**Indoxyl glucuronide**

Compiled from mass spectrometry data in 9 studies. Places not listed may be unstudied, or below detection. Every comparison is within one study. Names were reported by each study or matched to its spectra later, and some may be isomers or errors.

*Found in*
• blood serum (Mus musculus)  3 studies
• urine (Homo sapiens)  2 studies
• blood plasma (Mus musculus)  1 study
• urine (Mus musculus with Bacteroides thetaiotaomicron with Collinsella aerofaciens with Eubacterium rectale with Parabacteroides distasonis with Edwardsiella tarda)  1 study
• urine (Mus musculus with Bacteroides thetaiotaomicron with Collinsella aerofaciens with Eubacterium rectale with Parabacteroides distasonis with Edwardsiella tarda with Clostridium sporogenes)  1 study
• urine (Rattus norvegicus)  1 study
• blood plasma (Rattus norvegicus)  1 study

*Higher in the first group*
• five-member bacterial community vs germ-free, in urine of adult male Swiss Webster mice: 13-fold (n=3)
• six-member bacterial community vs germ-free, in urine of adult male Swiss Webster mice: 12-fold (n=3)
• conventional microbiota vs germ-free, in urine of adult male Swiss Webster mice: 160-fold (n=3)

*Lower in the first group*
• db/db diabetic vs db/m control, both at daytime (ZT5), in EDTA blood plasma of 10-month-old male db/db mice vs EDTA blood plasma of 10-month-old male db/m mice: 3.9-fold (n=4)
• db/db diabetic vs db/m control, both at night (ZT17), in EDTA blood plasma of 10-month-old male db/db mice vs EDTA blood plasma of 10-month-old male db/m mice: 13-fold (n=3)